Title: C4B63_22g163 Putative calpain cysteine peptidase, Trypanosoma cruzi

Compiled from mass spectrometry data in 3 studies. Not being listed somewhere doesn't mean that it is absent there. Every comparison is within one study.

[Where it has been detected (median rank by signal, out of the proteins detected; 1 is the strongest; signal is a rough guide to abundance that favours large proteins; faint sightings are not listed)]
trypomastigotes — #200 of 2300 (1 study)
cultured cells (Trypanosoma cruzi with Rattus norvegicus) — #450 of 3100 (1 study)
cultured cells — #570 of 3200 (1 study)

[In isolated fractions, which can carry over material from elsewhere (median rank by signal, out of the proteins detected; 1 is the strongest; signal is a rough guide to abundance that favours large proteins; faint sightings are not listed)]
cultured cells, soluble fraction — #260 of 2000 (1 study)

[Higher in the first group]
Trypanosoma cruzi Sylvio X10 metacyclic trypomastigotes purified from culture vs Trypanosoma cruzi Sylvio X10 epimastigotes from axenic culture | metacyclic trypomastigotes vs epimastigotes | 2.5× (n=4)
Trypanosoma cruzi Sylvio X10 cell culture-derived trypomastigotes from infected H9-C2 cardiomyocyte cultures vs Trypanosoma cruzi Sylvio X10 epimastigotes from axenic culture | cell-derived trypomastigotes vs epimastigotes | 1.7× (n=4)